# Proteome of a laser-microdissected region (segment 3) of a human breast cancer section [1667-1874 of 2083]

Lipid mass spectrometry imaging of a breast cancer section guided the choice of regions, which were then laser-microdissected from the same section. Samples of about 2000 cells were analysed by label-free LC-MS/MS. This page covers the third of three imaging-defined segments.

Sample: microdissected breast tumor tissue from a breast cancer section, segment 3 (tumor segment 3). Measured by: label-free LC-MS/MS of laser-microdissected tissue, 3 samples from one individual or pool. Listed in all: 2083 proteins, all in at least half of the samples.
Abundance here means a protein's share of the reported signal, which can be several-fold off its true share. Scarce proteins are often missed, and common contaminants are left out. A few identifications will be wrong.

1667. ARF6 (ADP-ribosylation factor 6)  21 ppm
1668. ENOPH1 (Enolase-phosphatase E1)  21 ppm
1669. VAMP8 (Vesicle-associated membrane protein 8)  21 ppm
1670. C1QTNF5 (Complement C1q tumor necrosis factor-related protein 5)  21 ppm, seen in 2 of 3
1671. GNA11 (Guanine nucleotide-binding protein subunit alpha-11)  21 ppm
1672. CFD (Complement factor D)  20 ppm
1673. HAPLN3 (Hyaluronan and proteoglycan link protein 3)  20 ppm
1674. NCKAP1 (Nck-associated protein 1)  20 ppm
1675. UQCRH (Cytochrome b-c1 complex subunit 6, mitochondrial)  20 ppm
1676. PLD3 (5'-3' exonuclease PLD3)  20 ppm
1677. ANP32E (Acidic leucine-rich nuclear phosphoprotein 32 family member E)  20 ppm, seen in 2 of 3
1678. ADAM10 (Disintegrin and metalloproteinase domain-containing protein 10)  20 ppm
1679. LTF (Lactotransferrin)  20 ppm
1680. LUC7L3 (Luc7-like protein 3)  20 ppm
1681. ATP6V1D (V-type proton ATPase subunit D)  20 ppm
1682. EPB41L1 (Band 4.1-like protein 1)  20 ppm
1683. RTCA (RNA 3'-terminal phosphate cyclase)  20 ppm
1684. KPNA1 (Importin subunit alpha-5)  20 ppm
1685. GOLM2 (Protein GOLM2)  20 ppm
1686. RSL1D1 (Ribosomal L1 domain-containing protein 1)  20 ppm
1687. IGFBP7 (Insulin-like growth factor-binding protein 7)  20 ppm
1688. LGMN (Legumain)  20 ppm, seen in 2 of 3
1689. PUDP (Pseudouridine-5'-phosphatase)  20 ppm, seen in 2 of 3
1690. WDFY1 (WD repeat and FYVE domain-containing protein 1)  19 ppm
1691. ACOX1 (Peroxisomal acyl-coenzyme A oxidase 1)  19 ppm, seen in 2 of 3
1692. PSMB5 (Proteasome subunit beta type-5)  19 ppm, seen in 2 of 3
1693. PRRC1 (Protein PRRC1)  19 ppm, seen in 2 of 3
1694. SNRNP40 (U5 small nuclear ribonucleoprotein 40 kDa protein)  19 ppm
1695. COASY (Bifunctional coenzyme A synthase)  19 ppm, seen in 2 of 3
1696. THUMPD1 (THUMP domain-containing protein 1)  19 ppm
1697. BDH2 (Dehydrogenase/reductase SDR family member 6)  19 ppm
1698. MAN2B1 (Lysosomal alpha-mannosidase)  19 ppm
1699. SKIC8 (Superkiller complex protein 8)  19 ppm
1700. SULT2B1 (Sulfotransferase 2B1)  19 ppm
1701. HINT2 (Adenosine 5'-monophosphoramidase HINT2)  19 ppm
1702. ALYREF (THO complex subunit 4)  19 ppm
1703. AKR7A3 (Aldo-keto reductase family 7 member A3)  19 ppm, seen in 2 of 3
1704. PKP3 (Plakophilin-3)  19 ppm, seen in 2 of 3
1705. PDGFRB (Platelet-derived growth factor receptor beta)  19 ppm, seen in 2 of 3
1706. DDX21 (Nucleolar RNA helicase 2)  19 ppm
1707. RANBP3 (Ran-binding protein 3)  19 ppm
1708. NCOA5 (Nuclear receptor coactivator 5)  19 ppm
1709. PREP (Prolyl endopeptidase)  19 ppm, seen in 2 of 3
1710. TIAL1/TIA1 (Nucleolysin TIAR)  19 ppm
1711. ATP5MK (ATP synthase F(0) complex subunit k, mitochondrial)  18 ppm, seen in 2 of 3
1712. MRC2 (C-type mannose receptor 2)  18 ppm
1713. ABHD12 (Lysophosphatidylserine lipase ABHD12)  18 ppm
1714. CERS2 (Ceramide synthase 2)  18 ppm, seen in 2 of 3
1715. SLC25A13 (Electrogenic aspartate/glutamate antiporter SLC25A13, mitochondrial)  18 ppm
1716. KLKB1 (Plasma kallikrein)  18 ppm
1717. SRRM1 (Serine/arginine repetitive matrix protein 1)  18 ppm
1718. FEN1 (Flap endonuclease 1)  18 ppm
1719. FMNL1 (Formin-like protein 1)  18 ppm
1720. RANBP2 (E3 SUMO-protein ligase RanBP2)  18 ppm
1721. PDLIM3 (PDZ and LIM domain protein 3)  18 ppm, seen in 2 of 3
1722. TMED4 (Transmembrane emp24 domain-containing protein 4)  18 ppm
1723. VIL1 (Villin-1)  18 ppm, seen in 2 of 3
1724. MOV10 (Helicase MOV-10)  18 ppm
1725. PAIP1 (Polyadenylate-binding protein-interacting protein 1)  18 ppm, seen in 2 of 3
1726. NID2 (Nidogen-2)  18 ppm
1727. UFC1 (Ubiquitin-fold modifier-conjugating enzyme 1)  18 ppm
1728. SMU1 (WD40 repeat-containing protein SMU1)  17 ppm
1729. MEMO1 (Protein MEMO1)  17 ppm, seen in 2 of 3
1730. TIMM13 (Mitochondrial import inner membrane translocase subunit Tim13)  17 ppm
1731. CPSF6 (Cleavage and polyadenylation specificity factor subunit 6)  17 ppm
1732. SORBS3 (Vinexin)  17 ppm
1733. CLPP (ATP-dependent Clp protease proteolytic subunit, mitochondrial)  17 ppm
1734. UCHL5 (Ubiquitin carboxyl-terminal hydrolase isozyme L5)  17 ppm
1735. ECHDC3 (Enoyl-CoA hydratase domain-containing protein 3, mitochondrial)  17 ppm, seen in 2 of 3
1736. ABHD10 (Palmitoyl-protein thioesterase ABHD10, mitochondrial)  17 ppm, seen in 2 of 3
1737. PPL (Periplakin)  17 ppm
1738. ALDH5A1 (Succinate-semialdehyde dehydrogenase, mitochondrial)  17 ppm, seen in 2 of 3
1739. RBBP9 (Serine hydrolase RBBP9)  17 ppm
1740. PIN1 (Peptidyl-prolyl cis-trans isomerase NIMA-interacting 1)  17 ppm
1741. BSG (Basigin)  17 ppm
1742. LMO7 (LIM domain only protein 7)  17 ppm
1743. TRIP6 (Thyroid receptor-interacting protein 6)  17 ppm, seen in 2 of 3
1744. NDUFA5 (NADH dehydrogenase [ubiquinone] 1 alpha subcomplex subunit 5)  17 ppm
1745. TBL1XR1 (F-box-like/WD repeat-containing protein TBL1XR1)  17 ppm
1746. WAS (Actin nucleation-promoting factor WAS)  17 ppm, seen in 2 of 3
1747. PYCR3 (Pyrroline-5-carboxylate reductase 3)  17 ppm, seen in 2 of 3
1748. EIF4B (Eukaryotic translation initiation factor 4B)  17 ppm
1749. PARP14 (Protein mono-ADP-ribosyltransferase PARP14)  17 ppm
1750. CSDE1 (Cold shock domain-containing protein E1)  17 ppm
1751. NDUFA8 (NADH dehydrogenase [ubiquinone] 1 alpha subcomplex subunit 8)  16 ppm
1752. SF3B5 (Splicing factor 3B subunit 5)  16 ppm
1753. PPP2R5D/PPP2R5C (Serine/threonine-protein phosphatase 2A 56 kDa regulatory subunit delta isoform)  16 ppm
1754. FKBP9 (Peptidyl-prolyl cis-trans isomerase FKBP9)  16 ppm, seen in 2 of 3
1755. GRPEL1 (GrpE protein homolog 1, mitochondrial)  16 ppm
1756. APIP (Methylthioribulose-1-phosphate dehydratase)  16 ppm
1757. USP15 (Ubiquitin carboxyl-terminal hydrolase 15)  16 ppm
1758. HPR (Haptoglobin-related protein)  16 ppm
1759. UBE2Z (Ubiquitin-conjugating enzyme E2 Z)  16 ppm, seen in 2 of 3
1760. SNAP23 (Synaptosomal-associated protein 23)  16 ppm
1761. SPTLC1 (Serine palmitoyltransferase 1)  16 ppm
1762. ISOC1 (Isochorismatase domain-containing protein 1)  16 ppm
1763. H6PD (GDH/6PGL endoplasmic bifunctional protein)  16 ppm
1764. MTAP (S-methyl-5'-thioadenosine phosphorylase)  16 ppm
1765. CA1 (Carbonic anhydrase 1)  16 ppm
1766. CDH1 (Cadherin-1)  16 ppm
1767. STAU1 (Double-stranded RNA-binding protein Staufen homolog 1)  16 ppm, seen in 2 of 3
1768. PSMB6 (Proteasome subunit beta type-6)  16 ppm, seen in 2 of 3
1769. CTBP2 (C-terminal-binding protein 2)  16 ppm
1770. ACAA2 (3-ketoacyl-CoA thiolase, mitochondrial)  16 ppm
1771. FGL2 (Fibroleukin)  16 ppm, seen in 2 of 3
1772. DCPS (m7GpppX diphosphatase)  16 ppm
1773. INPP5D (Phosphatidylinositol 3,4,5-trisphosphate 5-phosphatase 1)  16 ppm
1774. TRADD (Tumor necrosis factor receptor type 1-associated DEATH domain protein)  16 ppm
1775. BCAS2 (Pre-mRNA-splicing factor SPF27)  16 ppm
1776. COPG2 (Coatomer subunit gamma-2)  16 ppm
1777. SULT1A1/SULT1A2 (Sulfotransferase 1A1)  16 ppm
1778. PTGES2 (Prostaglandin E synthase 2)  16 ppm, seen in 2 of 3
1779. COPS8 (COP9 signalosome complex subunit 8)  16 ppm
1780. EPS15 (Epidermal growth factor receptor substrate 15)  16 ppm
1781. SART3 (Spliceosome associated factor 3, U4/U6 recycling protein)  15 ppm
1782. ENDOD1 (Endonuclease domain-containing 1 protein)  15 ppm
1783. SF1 (Splicing factor 1)  15 ppm
1784. PSMB7 (Proteasome subunit beta type-7)  15 ppm, seen in 2 of 3
1785. CIB1 (Calcium and integrin-binding protein 1)  15 ppm, seen in 2 of 3
1786. GFRA1 (GDNF family receptor alpha-1)  15 ppm
1787. RABEP1 (Rab GTPase-binding effector protein 1)  15 ppm
1788. ARFGAP2 (ADP-ribosylation factor GTPase-activating protein 2)  15 ppm, seen in 2 of 3
1789. PPP1R12A (Protein phosphatase 1 regulatory subunit 12A)  15 ppm, seen in 2 of 3
1790. SON (Protein SON)  15 ppm
1791. INF2 (Inverted formin-2)  15 ppm
1792. PITHD1 (PITH domain-containing protein 1)  15 ppm
1793. GNA13 (Guanine nucleotide-binding protein subunit alpha-13)  15 ppm, seen in 2 of 3
1794. ILVBL (2-hydroxyacyl-CoA lyase 2)  15 ppm
1795. LSM3 (U6 snRNA-associated Sm-like protein LSm3)  15 ppm
1796. PGM3 (Phosphoacetylglucosamine mutase)  15 ppm
1797. MACF1 (Microtubule-actin cross-linking factor 1, isoforms 1/2/3/4/5)  15 ppm
1798. RAB32 (Ras-related protein Rab-32)  15 ppm
1799. RAB8A (Ras-related protein Rab-8A)  15 ppm, seen in 2 of 3
1800. ANG (Angiogenin)  15 ppm
1801. AP1G1 (AP-1 complex subunit gamma-1)  15 ppm, seen in 2 of 3
1802. AP1M1 (AP-1 complex subunit mu-1)  15 ppm
1803. SEC63 (Translocation protein SEC63 homolog)  15 ppm
1804. IL18 (Interleukin-18)  14 ppm, seen in 2 of 3
1805. NUB1 (NEDD8 ultimate buster 1)  14 ppm
1806. FKBP15 (FK506-binding protein 15)  14 ppm
1807. PRPF6 (Pre-mRNA-processing factor 6)  14 ppm
1808. CCS (Copper chaperone for superoxide dismutase)  14 ppm
1809. TOMM40 (Mitochondrial import receptor subunit TOM40 homolog)  14 ppm, seen in 2 of 3
1810. MACROH2A2 (Core histone macro-H2A.2)  14 ppm
1811. SPATS2L (SPATS2-like protein)  14 ppm
1812. YKT6 (Synaptobrevin homolog YKT6)  14 ppm
1813. CHMP6 (Charged multivesicular body protein 6)  14 ppm
1814. TRA2A (Transformer-2 protein homolog alpha)  14 ppm, seen in 2 of 3
1815. PPP3CA/PPP3CB (Protein phosphatase 3 catalytic subunit alpha)  14 ppm
1816. RAB3D (Ras-related protein Rab-3D)  14 ppm, seen in 2 of 3
1817. EIF2B1 (Translation initiation factor eIF2B subunit alpha)  14 ppm
1818. NMES1 (Normal mucosa of esophagus-specific gene 1 protein)  14 ppm, seen in 2 of 3
1819. CARM1 (Histone-arginine methyltransferase CARM1)  14 ppm
1820. NDUFB4 (NADH dehydrogenase [ubiquinone] 1 beta subcomplex subunit 4)  14 ppm, seen in 2 of 3
1821. IPO4 (Importin-4)  14 ppm, seen in 2 of 3
1822. ESYT2 (Extended synaptotagmin-2)  14 ppm
1823. PPT1 (Palmitoyl-protein thioesterase 1)  14 ppm
1824. NUP155 (Nuclear pore complex protein Nup155)  14 ppm
1825. CFHR1 (Complement factor H-related protein 1)  14 ppm, seen in 2 of 3
1826. ATP1B1 (Sodium/potassium-transporting ATPase subunit beta-1)  14 ppm, seen in 2 of 3
1827. PTK2 (Focal adhesion kinase 1)  14 ppm, seen in 2 of 3
1828. SAR1B (Small COPII coat GTPase SAR1B)  14 ppm
1829. CDC5L (Cell division cycle 5-like protein)  13 ppm
1830. PFKM (ATP-dependent 6-phosphofructokinase, muscle type)  13 ppm
1831. NCSTN (Nicastrin)  13 ppm
1832. MIA3 (Transport and Golgi organization protein 1 homolog)  13 ppm
1833. NUP93 (Nuclear pore complex protein Nup93)  13 ppm
1834. AGA (N(4)-(beta-N-acetylglucosaminyl)-L-asparaginase)  13 ppm, seen in 2 of 3
1835. ATP6V1C1 (V-type proton ATPase subunit C 1)  13 ppm, seen in 2 of 3
1836. GJA1 (Gap junction alpha-1 protein)  13 ppm, seen in 2 of 3
1837. CD63 (CD63 antigen)  13 ppm, seen in 2 of 3
1838. MYO1E (Unconventional myosin-Ie)  13 ppm
1839. NIF3L1 (NIF3-like protein 1)  13 ppm, seen in 2 of 3
1840. PIP4K2A/PIP4K2B (Phosphatidylinositol 5-phosphate 4-kinase type-2 alpha)  13 ppm
1841. MAP1S (Microtubule-associated protein 1S)  13 ppm
1842. FLOT2 (Flotillin-2)  13 ppm, seen in 2 of 3
1843. PDIA5 (Protein disulfide-isomerase A5)  13 ppm
1844. HSD17B8 ((3R)-3-hydroxyacyl-CoA dehydrogenase)  13 ppm
1845. VPS29 (Vacuolar protein sorting-associated protein 29)  13 ppm
1846. SP110 (Sp110 nuclear body protein)  13 ppm
1847. MMUT (Methylmalonyl-CoA mutase, mitochondrial)  13 ppm
1848. ERAP2 (Endoplasmic reticulum aminopeptidase 2)  13 ppm, seen in 2 of 3
1849. CTSC (Dipeptidyl peptidase 1)  13 ppm
1850. CTSH (Pro-cathepsin H)  13 ppm, seen in 2 of 3
1851. FN3KRP (Ketosamine-3-kinase)  13 ppm, seen in 2 of 3
1852. AP3M1 (AP-3 complex subunit mu-1)  13 ppm, seen in 2 of 3
1853. RDH11 (Retinol dehydrogenase 11)  13 ppm
1854. RAB5A (Ras-related protein Rab-5A)  13 ppm
1855. NASP (Nuclear autoantigenic sperm protein)  13 ppm
1856. ATP1B3 (Sodium/potassium-transporting ATPase subunit beta-3)  13 ppm, seen in 2 of 3
1857. SCYL1 (N-terminal kinase-like protein)  13 ppm, seen in 2 of 3
1858. TAOK3/TAOK1 (Serine/threonine-protein kinase TAO3)  13 ppm
1859. CD2AP (CD2-associated protein)  12 ppm
1860. SLTM (SAFB-like transcription modulator)  12 ppm, seen in 2 of 3
1861. SQSTM1 (Sequestosome-1)  12 ppm, seen in 2 of 3
1862. CUL1 (Cullin-1)  12 ppm
1863. SLC44A1 (Choline transporter-like protein 1)  12 ppm, seen in 2 of 3
1864. NAA10 (N-alpha-acetyltransferase 10)  12 ppm
1865. SNRPF (Small nuclear ribonucleoprotein F)  12 ppm, seen in 2 of 3
1866. LIPA (Lysosomal acid lipase/cholesteryl ester hydrolase)  12 ppm, seen in 2 of 3
1867. RAD23A (UV excision repair protein RAD23 homolog A)  12 ppm, seen in 2 of 3
1868. LIN7C/LIN7A (Protein lin-7 homolog C)  12 ppm, seen in 2 of 3
1869. PFDN5 (Prefoldin subunit 5)  12 ppm
1870. TMX4 (Thioredoxin-related transmembrane protein 4)  12 ppm, seen in 2 of 3
1871. GLA (Alpha-galactosidase A)  12 ppm, seen in 2 of 3
1872. TBC1D9B (TBC1 domain family member 9B)  12 ppm, seen in 2 of 3
1873. TOMM22 (Mitochondrial import receptor subunit TOM22 homolog)  12 ppm
1874. BACC1 (BPTF-associated chromatin complex component 1)  12 ppm, seen in 2 of 3